CAMK2D Calcium/calmodulin-dependent protein kinase type II subunit delta, Equus caballus [A0A3Q2I0K4]

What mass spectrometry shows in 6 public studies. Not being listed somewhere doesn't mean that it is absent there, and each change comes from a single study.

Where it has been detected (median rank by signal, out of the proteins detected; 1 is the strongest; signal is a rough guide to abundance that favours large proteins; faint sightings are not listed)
  right ventricle; no. 240 of 4600 (1 study)
  left atrium; no. 330 of 3100 (3 studies, 200 to 810)
  left ventricle; no. 410 of 3600 (2 studies, 180 to 640)
  right atrium; no. 490 of 3900 (2 studies, 250 to 730)
  myofibroblasts; no. 480 of 3200 (1 study)
  superficial digital flexor tendon; no. 1800 of 4600 (1 study)
  deep digital flexor tendon; no. 1700 of 3900 (1 study)
  articular cartilage; no. 1600 of 3000 (1 study)
  common digital extensor tendon; no. 1900 of 3800 (1 study)